## Gallus gallus XP_417405.4 (40S ribosomal protein S21)

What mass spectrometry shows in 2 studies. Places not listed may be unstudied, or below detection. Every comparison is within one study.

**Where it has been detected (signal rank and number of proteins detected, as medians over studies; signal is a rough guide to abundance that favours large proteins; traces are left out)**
  egg tooth  no. 240 of 1400 (1 study)
  upper beak epithelium  no. 250 of 1500 (1 study)
  DF-1 cells (Gallus gallus with Infectious bursal disease virus)  no. 1000 of 2900 (1 study)
  DF-1 cells  no. 1400 of 2800 (1 study)